MUCL1 – Mucin-like 1, Macaca mulatta

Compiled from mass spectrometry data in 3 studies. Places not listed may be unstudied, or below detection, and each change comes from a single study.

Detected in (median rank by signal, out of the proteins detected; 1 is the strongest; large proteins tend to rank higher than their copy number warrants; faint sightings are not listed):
- facial skin: no. 1400 of 3400 (1 study)
- seminal plasma: no. 1000 of 1600 (1 study)
- carotid artery: no. 2300 of 4500 (1 study)
- femoral vein: no. 2200 of 3300 (1 study)

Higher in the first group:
- albumin-depleted amniotic fluid from pregnant rhesus macaques; gestation day 110 vs day 85: 3x (n=7)
- albumin-depleted amniotic fluid from pregnant rhesus macaques; gestation day 135 vs day 85: 25x (n=7)
- albumin-depleted amniotic fluid from pregnant rhesus macaques; gestation day 135 vs day 110: 8.3x (n=7)